## Phosphorylation sites in a Synechocystis sp. PCC 6803 spkB mutant versus wild type 24 h after a shift to ambient air

Synechocystis sp. PCC 6803 with the serine/threonine kinase gene spkB (slr1697) disrupted was compared with wild type. Both strains were grown at 5% CO2 and then kept for 24 hours in ambient air, by which time cells have adapted to low inorganic carbon. Phosphopeptides were enriched on titanium dioxide from whole-cell digests and quantified by dimethyl labelling.

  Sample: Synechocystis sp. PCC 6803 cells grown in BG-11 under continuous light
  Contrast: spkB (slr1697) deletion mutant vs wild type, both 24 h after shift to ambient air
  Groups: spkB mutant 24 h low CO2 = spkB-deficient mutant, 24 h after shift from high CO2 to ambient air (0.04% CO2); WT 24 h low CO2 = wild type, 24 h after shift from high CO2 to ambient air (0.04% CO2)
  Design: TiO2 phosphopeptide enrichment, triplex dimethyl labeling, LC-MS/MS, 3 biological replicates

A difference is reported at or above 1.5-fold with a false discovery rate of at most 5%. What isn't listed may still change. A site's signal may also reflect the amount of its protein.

Of 103 phosphorylation sites tested, 5 were higher and 13 lower in “spkB mutant 24 h low CO2” than in “WT 24 h low CO2”.

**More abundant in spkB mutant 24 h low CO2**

| gene | residue | accession | protein name | fold | q |
| --- | --- | --- | --- | --- | --- |
| cpcA | T6 | Q54715 | C-phycocyanin alpha subunit | 3.2-fold | 0.02 |
| apcA | S7 | Q01951 | Allophycocyanin alpha chain | 2.6-fold | 0.02 |
| apcA | T31 | Q01951 | Allophycocyanin alpha chain | 2.5-fold | 0.01 |
| sll0877 | S308 | sll0877 | Sll0877 protein | 1.9-fold | 0.04 |
| psaD | T2 | P19569 | Photosystem I reaction center subunit II | 1.9-fold | 0.05 |

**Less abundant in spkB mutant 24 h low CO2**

| gene | site | protein id | name | fold | q |
| --- | --- | --- | --- | --- | --- |
| sll0103 | T349 | Q55874 | Uncharacterized protein sll0103 | 5.7-fold | 0.004 |
| sll0103 | T344 | Q55874 | Uncharacterized protein sll0103 | 5.7-fold | 0.004 |
| ccmM | T358 | P72758 | Carboxysome assembly protein CcmM | 4.4-fold | 0.007 |
| sll0103 | T361 | Q55874 | Uncharacterized protein sll0103 | 3.5-fold | 0.01 |
| psaE | S31 | P12975 | Photosystem I reaction center subunit IV | 3.2-fold | 0.01 |
| sll0103 | T403 | Q55874 | Uncharacterized protein sll0103 | 3.1-fold | 0.01 |
| sll0103 | T410 | Q55874 | Uncharacterized protein sll0103 | 3.1-fold | 0.05 |
| sll0103 | T380 | Q55874 | Uncharacterized protein sll0103 | 3-fold | 0.01 |
| sll0103 | T409 | Q55874 | Uncharacterized protein sll0103 | 2.9-fold | 0.01 |
| slr1686 | S135 | slr1686 | Slr1686 protein | 2.6-fold | 0.02 |
| sll0103 | T369 | Q55874 | Uncharacterized protein sll0103 | 2.5-fold | 0.02 |
| ccmM | T609 | P72758 | Carboxysome assembly protein CcmM | 2.5-fold | 0.05 |
| spkF | T24 | P73469 | Serine/threonine-protein kinase F | 2-fold | 0.04 |

Lower phosphorylation in the mutant centres on a series of Sll0103 threonines and on CcmM, at T358 and T609. PsaE S31 is also lower. Higher phosphorylation falls mainly on phycobiliproteins: allophycocyanin alpha S7 and T31, and C-phycocyanin alpha T6.